## C49H3.3 (UPF0642 protein YBL028C) in Caenorhabditis elegans [Q9GYQ6]

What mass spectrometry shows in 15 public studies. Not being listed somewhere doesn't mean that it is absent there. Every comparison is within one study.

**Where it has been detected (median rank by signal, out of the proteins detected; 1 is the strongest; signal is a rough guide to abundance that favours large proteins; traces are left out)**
* gonad  no. 890 of 2500 (1 study)
* whole body  no. 1600 of 5100 (4 studies, 1400 to 2200)
* whole organism  no. 1900 of 4800 (4 studies, 1300 to 2500)
* whole animal  no. 2700 of 5000 (3 studies, 2300 to 2700)
* young adult  no. 2800 of 5200 (2 studies, 2500 to 3100)

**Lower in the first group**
* day 6 vs day 0, wild type — insoluble protein aggregates from Caenorhabditis elegans — 2.4× (n=3)
* ufd-3 mutant vs wild type — whole Caenorhabditis elegans worms — 1.6× (n=3)
* tif-1A RNAi vs control RNAi at adult day 12 — whole adult Caenorhabditis elegans worms fed E. coli HT115 — 2.1× (n=5)
* adult day 12 vs adult day 2, both control RNAi — whole adult Caenorhabditis elegans worms fed E. coli HT115 — 1.5× (n=5)

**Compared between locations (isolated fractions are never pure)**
* gonad vs intestine, single-worm tissue — Caenorhabditis elegans — 7.4× higher (n=6)
* gonad vs intestine, tissue pooled from five worms — Caenorhabditis elegans — 2.5× higher (n=4)